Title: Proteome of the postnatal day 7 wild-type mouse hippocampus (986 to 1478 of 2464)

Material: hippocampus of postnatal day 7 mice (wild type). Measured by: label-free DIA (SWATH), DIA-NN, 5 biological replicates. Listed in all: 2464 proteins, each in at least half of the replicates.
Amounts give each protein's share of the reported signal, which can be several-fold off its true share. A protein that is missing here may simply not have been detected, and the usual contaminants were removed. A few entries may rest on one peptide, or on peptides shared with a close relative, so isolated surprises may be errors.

- Sccpdh [0.022%]
- Folr1 [0.021%, seen in 4 of 5]
- Cttnbp2nl [0.021%]
- Erp44 [0.021%]
- Mcts1 [0.021%]
- Scamp5 [0.021%]
- Ahnak [0.021%]
- Rab18 [0.021%]
- Ipo7 [0.021%]
- Ppp2r5d [0.021%]
- Guk1 [0.021%]
- Gpc1 [0.021%]
- Paics [0.021%]
- Prrt1 [0.021%]
- Kif5b [0.021%]
- Ndufs7 [0.021%]
- Dpp3 [0.021%]
- Gsk3a [0.021%]
- Phf24 [0.021%]
- Bcat1 [0.021%]
- Trim3 [0.021%]
- Pc [0.021%]
- Psmc5 [0.021%]
- Eif4e [0.021%]
- Pgp [0.021%]
- Ap3b2 [0.021%]
- Slc25a1 [0.021%]
- Gnaz [0.021%]
- Adss2 [0.021%]
- Csnk2b [0.021%]
- Praf2 [0.021%]
- Farsb [0.021%]
- Ehd3 [0.021%]
- Tmx2 [0.02%]
- Hpcal4 [0.02%]
- Dazap1 [0.02%]
- Spr [0.02%]
- Thop1 [0.02%]
- Xpo1 [0.02%]
- Lsamp [0.02%]
- Scamp1 [0.02%]
- Cyria [0.02%]
- Samm50 [0.02%]
- Actn4 [0.02%]
- Epm2aip1 [0.02%]
- Dlg2 [0.02%]
- Eif3d [0.02%]
- Vps26b [0.02%]
- Klc2 [0.02%]
- Dync1li2 [0.02%]
- Fsd1 [0.02%]
- U2af1l4/U2af1 [0.02%]
- Ctnnd2 [0.02%]
- Apoa1 [0.02%]
- Cstb [0.02%]
- Pak1 [0.02%]
- Vat1l [0.02%]
- Dpy30 [0.02%]
- Podxl2 [0.02%]
- Nt5dc3 [0.02%]
- Ruvbl1 [0.02%]
- Lingo1 [0.02%]
- Camk4 [0.019%]
- Eif3k [0.019%]
- Ppp2r2a [0.019%]
- Dnm2/Dnm3 [0.019%]
- Itpa [0.019%]
- Nrbp1 [0.019%]
- Slc6a1 [0.019%]
- Dctn6 [0.019%]
- Bcan [0.019%]
- Snrpa [0.019%]
- Pcmt1 [0.019%]
- Adprh [0.019%]
- Abcd3 [0.019%]
- Lin7c [0.019%]
- Dbnl [0.019%]
- Nono [0.019%]
- Syngap1/Dab2ip [0.019%]
- Uggt1 [0.019%]
- Dtd1 [0.019%]
- Cul3 [0.019%]
- Eif5 [0.019%]
- Cops6 [0.019%]
- Rbfox3/Rbfox2/Rbfox1 [0.019%]
- Hsd17b12 [0.019%]
- Arrb1 [0.019%]
- Synj1 [0.019%]
- Wdr77 [0.019%]
- Hmgb2 [0.019%]
- Kars1 [0.019%]
- Csk [0.019%]
- Aldh5a1 [0.019%]
- Atad1 [0.019%]
- Rtcb [0.019%]
- Cdk5 [0.019%]
- Ugp2 [0.019%]
- Hadh [0.019%]
- Aldh1b1 [0.019%]
- Abce1 [0.019%]
- Septin6 [0.019%]
- Slc1a4 [0.019%]
- Cdipt [0.018%]
- Lrpap1 [0.018%]
- Prepl [0.018%]
- Gaa [0.018%]
- Sirt2 [0.018%]
- Csde1 [0.018%]
- Tars1 [0.018%]
- Mpst [0.018%]
- Vapb [0.018%]
- Ubxn1 [0.018%]
- Slc2a3 [0.018%]
- Dnajc5 [0.018%]
- Cmas [0.018%]
- Scoc [0.018%]
- Ilf3 [0.018%]
- Atat1 [0.018%]
- Atp5pf [0.018%]
- Cyb5a [0.018%]
- Tmx1 [0.018%]
- Shroom2 [0.018%]
- Manf [0.018%]
- Mat2b [0.018%]
- RtcA [0.018%]
- Grin1 [0.018%]
- Ezr [0.018%]
- Atp6ap2 [0.018%]
- Eif3i [0.018%]
- Mtcl3 [0.018%]
- Uso1 [0.018%]
- Dmxl2 [0.018%]
- Pfdn4 [0.018%]
- Aimp2 [0.018%]
- Rpl32 [0.018%]
- Capn2 [0.018%]
- Sugt1 [0.018%]
- Glg1 [0.017%]
- Flot1 [0.017%]
- Eprs1 [0.017%]
- Ehd1 [0.017%]
- Aldh6a1 [0.017%]
- Crk [0.017%]
- Eif4g2 [0.017%]
- Srgap3 [0.017%]
- Ide [0.017%]
- Ly6h [0.017%]
- Adap1 [0.017%]
- Impdh2 [0.017%]
- Ppp2r5b [0.017%]
- Snx2 [0.017%]
- Copb2 [0.017%]
- Tm9sf2 [0.017%]
- Arpc5l [0.017%]
- H1-0 [0.017%]
- Src [0.017%]
- Tsc22d1 [0.017%]
- Capns1 [0.017%]
- Arl1 [0.017%]
- Prkcg [0.017%]
- Serpine2 [0.017%]
- Grk3/Grk2 [0.017%]
- 2410002F23Rik [0.017%]
- Wdr7 [0.017%]
- Ap3d1 [0.017%]
- Ndufa11 [0.017%]
- Nlgn2 [0.017%]
- Clptm1 [0.017%]
- Lgalsl [0.017%]
- Glod4 [0.017%]
- Rnf14 [0.017%]
- Psd3 [0.017%]
- Nceh1 [0.017%]
- Dnajb4 [0.017%]
- Hpcal1 [0.017%]
- Srgap2 [0.017%]
- Ppm1e [0.017%]
- RTRAF [0.017%]
- Eif3e [0.017%]
- Farp1 [0.017%]
- Npc2 [0.017%]
- Sephs1 [0.017%]
- Cops4 [0.017%]
- Gabrb3 [0.016%]
- Ndufb7 [0.016%]
- Ttll12 [0.016%]
- Bpnt1 [0.016%]
- Slc27a4 [0.016%]
- Pfkp [0.016%]
- Stum [0.016%]
- Get1 [0.016%]
- Emc1 [0.016%]
- Srcin1 [0.016%]
- Psmd5 [0.016%]
- Map1s [0.016%]
- Tpp2 [0.016%]
- Ddx46 [0.016%]
- Dlg3/Dlg2 [0.016%]
- Isyna1 [0.016%]
- Neo1 [0.016%]
- Dr1 [0.016%]
- Pgm1 [0.016%]
- Macf1 [0.016%]
- Lsm3 [0.016%]
- Tst [0.016%]
- G3bp2 [0.016%]
- Uba3 [0.016%]
- Lrrc4b [0.016%]
- G3bp1 [0.016%]
- Srrm2 [0.016%]
- Pip4k2b [0.016%]
- Ivd [0.016%]
- Tpd52 [0.016%]
- Csnk2a2 [0.016%]
- Iars1 [0.016%]
- Ckap5 [0.016%]
- Ndufs8 [0.016%]
- Copg1 [0.016%]
- Srsf6 [0.016%]
- Epha4 [0.016%]
- Gpsm1 [0.016%]
- Tln2 [0.016%]
- Slc32a1 [0.016%]
- Rab21 [0.016%]
- Pla2g7 [0.016%]
- Timm9 [0.016%]
- Fxr2 [0.016%]
- Hexb [0.016%]
- Eif3j1/Eif3j2 [0.016%]
- Rasgrp2 [0.016%]
- Sf3b3 [0.016%]
- Atp5mj [0.016%]
- Prkar1a [0.016%]
- Ndufb1 [0.016%]
- Drg2 [0.016%]
- Kpna3 [0.016%]
- Slc8a2 [0.016%]
- Sec23a [0.016%]
- Psmd12 [0.016%]
- Rnmt [0.016%]
- Pgrmc2 [0.015%]
- Sparcl1 [0.015%]
- Hspa13 [0.015%]
- Mthfd1 [0.015%]
- Drap1 [0.015%]
- Sf3b2 [0.015%]
- Ubap2l [0.015%]
- Rars1 [0.015%]
- Bola2 [0.015%]
- Pgap1 [0.015%]
- Ensa [0.015%]
- Sms [0.015%]
- Pabpn1 [0.015%]
- Sh3glb1 [0.015%]
- Qars1 [0.015%]
- Itsn1 [0.015%]
- MGI:1918234 [0.015%]
- Tpd52l2 [0.015%]
- Agk [0.015%]
- Tppp [0.015%]
- Grm5 [0.015%]
- Nudt2 [0.015%]
- Stub1 [0.015%]
- Pcyox1l [0.015%]
- Nfu1 [0.015%]
- Plppr4 [0.015%]
- Tbc1d24 [0.015%]
- Abracl [0.015%]
- Vps29 [0.015%]
- Ppp2r5e [0.015%]
- Rsu1 [0.015%]
- Tmed10 [0.015%]
- Nans [0.015%]
- Usp7 [0.015%]
- Farsa [0.015%]
- Plxna1 [0.015%]
- Reep5 [0.015%]
- Mllt11 [0.015%]
- Mat2a [0.015%]
- Paip1 [0.015%]
- Rlbp1 [0.015%]
- Ndufs6 [0.015%]
- Rab5b [0.015%]
- Cpne6 [0.015%]
- Ube2o [0.015%]
- Emc3 [0.015%]
- Wdr37 [0.015%]
- Crkl [0.015%]
- Rab5a [0.015%]
- Ap3m2/Ap3m1 [0.015%]
- Vars1 [0.015%]
- Hspa4l [0.015%]
- Diras2 [0.015%]
- Rgma [0.015%]
- Clu [0.015%]
- Myo18a [0.015%]
- Prkra [0.015%]
- Sec31a [0.015%]
- Tmed9 [0.015%]
- Cnpy2 [0.015%]
- Acsbg1 [0.015%]
- Tapt1 [0.015%]
- Akt3 [0.015%]
- Znf207 [0.015%]
- Sh3glb2 [0.015%]
- Eftud2 [0.014%]
- Tmem30b/Tmem30a [0.014%]
- Rps21 [0.014%]
- Acaca [0.014%]
- Aco1 [0.014%]
- Kif21b [0.014%]
- Fbxo22 [0.014%]
- Cpne2 [0.014%]
- Ndufa5 [0.014%]
- Gabrg2 [0.014%]
- Dctn4 [0.014%]
- Dhx15 [0.014%]
- Srsf10 [0.014%]
- Strn4 [0.014%]
- Prkcb [0.014%]
- Pcca [0.014%]
- Apex1 [0.014%]
- Epb41l3 [0.014%]
- Prkar2a [0.014%]
- Tom1l2 [0.014%]
- Lpcat1 [0.014%]
- Pacs1 [0.014%]
- Txndc9 [0.014%]
- Nsdhl [0.014%]
- Nmt1 [0.014%]
- Armc10 [0.014%]
- Nmral1 [0.014%]
- Anxa2 [0.014%]
- Glrx5 [0.014%]
- Snu13 [0.014%]
- Epdr1 [0.014%]
- Cenpv [0.014%]
- Bsn [0.014%]
- Psmd7 [0.014%]
- Abhd12 [0.014%]
- Nrcam [0.014%]
- Pdhx [0.014%]
- Rraga [0.014%]
- Pycr2/Pycr1 [0.014%]
- Cox7a2 [0.014%]
- Ctps1 [0.014%]
- Myh9 [0.014%]
- Cep170 [0.014%]
- Elp3 [0.014%]
- Cops2 [0.014%]
- Psph [0.014%]
- Auh [0.014%]
- Tmem35a [0.014%]
- Huwe1 [0.014%]
- Acad9 [0.014%]
- Aimp1 [0.014%]
- Eif3g [0.014%]
- Rap2b [0.014%]
- Hdlbp [0.014%]
- Clip2 [0.014%]
- Flna [0.014%]
- Pde1b [0.014%]
- Srprb [0.014%]
- Sar1b [0.014%]
- Irgq [0.014%]
- Nucb1 [0.014%]
- Prpsap2 [0.013%]
- Ciapin1 [0.013%]
- Opa1 [0.013%]
- Gabbr2 [0.013%]
- Tmeff1 [0.013%]
- Trmt112 [0.013%]
- AW551984 [0.013%]
- Timm50 [0.013%]
- Dusp3 [0.013%]
- Bles03 [0.013%]
- Nrdc [0.013%]
- Rbbp4/Rbbp7 [0.013%]
- Erc1 [0.013%]
- Sec22b [0.013%]
- Bin1 [0.013%]
- Dhcr7 [0.013%]
- Gatd3 [0.013%]
- Sec11a [0.013%]
- Derl1 [0.013%]
- Pdcd10 [0.013%]
- Gps1 [0.013%]
- H3-5/H3-3a [0.013%]
- Gapvd1 [0.013%]
- Sarm1 [0.013%]
- Coasy [0.013%]
- Nt5c [0.013%]
- Elp1 [0.013%]
- Cdc37 [0.013%]
- Rnpep [0.013%]
- Snrpg [0.013%]
- Fam120c [0.013%]
- Hnrnpll [0.013%]
- Ftl1 [0.013%]
- Pitpnc1 [0.013%]
- Rcn1 [0.013%]
- Pycr3 [0.013%]
- Nif3l1 [0.013%]
- Snrpf [0.013%]
- Camk1d [0.013%]
- Cops8 [0.013%]
- Aarsd1 [0.013%]
- Surf4 [0.013%]
- Tsg101 [0.013%]
- Sptbn2 [0.013%]
- Aldh7a1 [0.013%]
- Gatd1 [0.013%]
- Lrrc47 [0.013%]
- Uba5 [0.013%]
- Purg [0.013%]
- Nit2 [0.013%]
- Cope [0.013%]
- Snrpa1 [0.013%]
- Txndc12 [0.013%]
- Pfdn5 [0.013%]
- Acot13 [0.013%]
- Srpk2 [0.013%]
- Lypla2 [0.013%]
- Ppp5c [0.013%]
- Lonp1 [0.013%]
- Lap3 [0.013%]
- Srsf5 [0.013%]
- Arf2 [0.013%]
- Bag6 [0.013%]
- Trappc5 [0.013%]
- Ctnnd1 [0.012%]
- Grhpr [0.012%]
- Hdac6 [0.012%]
- Cops3 [0.012%]
- Aacs [0.012%]
- Nfasc [0.012%]
- Homer1 [0.012%]
- Clic4 [0.012%]
- Dnajb11 [0.012%]
- Eif3h [0.012%]
- Ppfia3 [0.012%]
- Api5 [0.012%]
- Map2k6 [0.012%]
- Sf1 [0.012%]
- Ostc [0.012%]
- Metap2 [0.012%]
- Csnk1d/Csnk1e [0.012%]
- Prkce [0.012%]
- Lgals1 [0.012%]
- Thrap3 [0.012%]
- Gcn1 [0.012%]
- Eci2 [0.012%]
- Nmt2 [0.012%]
- Cyfip1 [0.012%]
- Abr [0.012%]
- Cops5 [0.012%]
- Grpel1 [0.012%]
- Kpna6 [0.012%]
- Gnb5 [0.012%]
- Prxl2b [0.012%]
- Ppm1a [0.012%]
- Sec61g [0.012%]
- Rbm8a [0.012%]
- Cad [0.012%]
- Necab2 [0.012%]
- Magoh/Magohb [0.012%]
- Dclk2 [0.012%]
- Ubqln1 [0.012%]
- Cask [0.012%]
- Stt3a [0.012%]
- Psmd9 [0.012%]
- Myg1 [0.012%]
- Ipo9 [0.012%]
- Atp8a1 [0.012%]
- Ogt [0.012%]
- Apoa4 [0.012%]
- Dlg4 [0.012%]
- Plgrkt [0.012%]
- Atp6v1g2 [0.012%]
- Pigk [0.012%]
- Camk1 [0.012%]
- Ufd1 [0.012%]
- Exoc3 [0.012%]
- Rps27l [0.012%]
- Snrnp200 [0.012%]
- Chchd3 [0.012%]
- Carhsp1 [0.012%]
- Tmem167a [0.012%]
- Ptbp1 [0.012%]
- Psme3 [0.012%]
- Gucy1b1 [0.012%]
- Csnk1a1 [0.012%]
- Caskin1 [0.012%]